## UDP-glucuronosyltransferase (ugt-22), Caenorhabditis elegans

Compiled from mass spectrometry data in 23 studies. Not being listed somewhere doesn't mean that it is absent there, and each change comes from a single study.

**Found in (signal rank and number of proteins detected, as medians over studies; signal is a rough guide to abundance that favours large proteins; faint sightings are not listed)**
* intestine  no. 210 of 2100 (1 study)
* young adult  no. 560 of 4900 (3 studies, 310 to 680)
* whole animal  no. 670 of 5000 (3 studies, 450 to 2200)
* whole body  no. 750 of 5100 (5 studies, 270 to 980)
* whole organism  no. 830 of 4100 (6 studies, 460 to 1400)
* larva  no. 920 of 3300 (1 study)
* L4 larva  no. 770 of 1700 (1 study)
* gonad  no. 1000 of 2500 (1 study)
* dauer larva  no. 1300 of 3100 (1 study)
* adult worm  no. 1300 of 2100 (1 study)

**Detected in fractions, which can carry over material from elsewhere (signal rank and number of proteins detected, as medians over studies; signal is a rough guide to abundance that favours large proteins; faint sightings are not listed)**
* whole animal, insoluble fraction  no. 1000 of 3900 (1 study)

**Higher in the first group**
* single whole adult Caenorhabditis elegans worms | adult day 5 vs adult day 1 | 1.7x (n=11)
* whole daf-2(e1370) mutant Caenorhabditis elegans larvae | L3 larvae (exiting dauer) vs dauer larvae | 2.1x (n=3)

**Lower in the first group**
* single whole aged Caenorhabditis elegans worms | mobility class C vs mobility class A | 1.7x (n=10)
* whole L1 larvae of Caenorhabditis elegans (wild type N2) | UV-B (60 mJ/cm2, 6 h) vs mock treatment | 2.1x (n=5)
* whole L1 larvae of Caenorhabditis elegans lin-52(n771) mutants | UV-B (60 mJ/cm2, 6 h) vs mock treatment | 2.3x (n=5)
* insoluble protein aggregates from Caenorhabditis elegans | day 6 vs day 0, wild type | 5.2x (n=3)
* whole Caenorhabditis elegans worms | ufd-3 mutant vs wild type | 1.8x (n=3)
* whole adult C. elegans worms | day 5 vs day 1 of adulthood, wild type | 2.1x (n=4)
* whole adult C. elegans worms | day 15 vs day 1 of adulthood, wild type | 2.4x (n=4)
* whole adult Caenorhabditis elegans worms fed E. coli HT115 | ncl-1 RNAi vs control RNAi at adult day 12 | 2x (n=5)
* whole 4-day-old adult Caenorhabditis elegans EG1285 unc-47p::GFP GABAergic reporter worms | 200 µg/mL silica nanoparticles vs water mock control | 2.4x (n=6)

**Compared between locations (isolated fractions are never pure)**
* Caenorhabditis elegans | gonad vs intestine, single-worm tissue | 13x lower (n=6)
* Caenorhabditis elegans | gonad vs intestine, tissue pooled from five worms | 65x lower (n=4)
* Caenorhabditis elegans | gonad vs intestine | 100x lower (n=3)